Mus musculus Fkbp6 (Inactive peptidyl-prolyl cis-trans isomerase FKBP6)

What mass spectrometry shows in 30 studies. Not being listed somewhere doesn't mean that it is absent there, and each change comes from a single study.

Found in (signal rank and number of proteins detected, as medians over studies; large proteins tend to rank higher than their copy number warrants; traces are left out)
  spermatocytes: no. 680 of 7000 (1 study)
  spermatogonia: no. 750 of 5900 (2 studies, 650 to 850)
  testis: no. 1500 of 6600 (6 studies, 400 to 2200)
  round spermatids: no. 1700 of 6100 (2 studies, 1400 to 2000)
  B16-F10 cells: no. 2100 of 7400 (1 study)
  B16 cells: no. 2500 of 5600 (1 study)
  embryonic stem cells: no. 2900 of 6100 (9 studies, middle half 2500 to 3100)
  cancer-associated fibroblasts: no. 2800 of 5500 (1 study)
  gastruloids: no. 3100 of 5000 (1 study)
  lung tumor: no. 3400 of 5500 (1 study)
  CGR8 cells: no. 3900 of 6000 (1 study)

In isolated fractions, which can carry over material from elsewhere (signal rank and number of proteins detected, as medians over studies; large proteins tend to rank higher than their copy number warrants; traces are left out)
  B16-F10 cells, protein aggregates: no. 230 of 1400 (1 study)
  pachytene/diplotene/diakinesis spermatocytes, chromatin: no. 570 of 2000 (1 study)

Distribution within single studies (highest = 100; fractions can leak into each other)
  blastocyst 100, late 1-cell embryo 30, MII oocytes 27, late 2-cell embryo 17, down to 8-cell embryo 12

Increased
  L-carnitine vs none, both under mTOR inhibitor for 2 days [single pre-implantation mouse embryos]: 2.5-fold (n=5)
  Mov10l1 conditional knockout vs littermate control [testes of adult mice]: 1.8-fold (n=5)

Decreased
  72 h of epiblast-like cell induction vs untreated [mouse embryonic stem cells (E14TG2a) differentiated towards epiblast-like cells]: 2.4-fold (n=4)
  serum/LIF steady state vs 2iL ground state [mouse E14Tg2a embryonic stem cells]: quantified only in 2iL ground state (n=3)
  epiblast-like stem cells (72 h) vs 2iL ground state [mouse E14Tg2a embryonic stem cells]: quantified only in 2iL ground state (n=3)
  2iL to serum/LIF for 3 days vs 2iL [mouse E14Tg2a embryonic stem cells]: 1.9-fold (n=3)
  2iL to serum/LIF for 7 days vs 2iL [mouse E14Tg2a embryonic stem cells]: quantified only in 2iL ground state (n=3)
  XO vs XX wild type [female 1.8 XX mouse embryonic stem cells]: 1.5-fold (n=6)
  48 h vs 0 h [mouse embryonic stem cell-derived gastruloids]: 1.7-fold (n=3)
  72 h vs 0 h [mouse embryonic stem cell-derived gastruloids]: 3.3-fold (n=3)
  96 h vs 0 h [mouse embryonic stem cell-derived gastruloids]: quantified only in 0 h (n=3)
  120 h vs 0 h [mouse embryonic stem cell-derived gastruloids]: quantified only in 0 h (n=3)
  postnatal day 5 vs day 2 [oocytes isolated from mouse ovaries]: 1.7-fold (n=6)
  postnatal day 10 vs day 5 [oocytes isolated from mouse ovaries]: 2-fold (n=6)
  postnatal day 15 vs day 10 [oocytes isolated from mouse ovaries]: 2.7-fold (n=6)